Cer 18:0;O3/26:0;O

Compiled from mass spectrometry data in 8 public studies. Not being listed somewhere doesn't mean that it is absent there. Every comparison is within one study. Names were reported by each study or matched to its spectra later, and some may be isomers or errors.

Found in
• aerial parts (Arabidopsis thaliana)	1 study
• CMT27 cells (Canis lupus familiaris)	1 study
• subcutaneous adipose tissue (Homo sapiens)	1 study
• visceral adipose tissue (Homo sapiens)	1 study
• bone (Homo sapiens)	1 study
• intestinal lumen (Homo sapiens)	1 study
• stool (Homo sapiens)	1 study
• MIA PaCa-2 cells (Homo sapiens)	1 study
• RCC4 cells (Homo sapiens)	1 study
• feces (Mus musculus)	1 study
• ear skin (Mus musculus)	1 study
• aerial parts (Oryza sativa)	1 study
• aerial parts (Solanum melongena)	1 study

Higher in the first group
• skeletonised bone after 219-872 days outdoors vs fresh bone before placement, in anterior midshaft tibial cortical bone of human female body donors: 8.4-fold (n=4)
• Spade vs wild type at 10 weeks, in ear skin of mice at 10 weeks of age: 1.7-fold (n=3)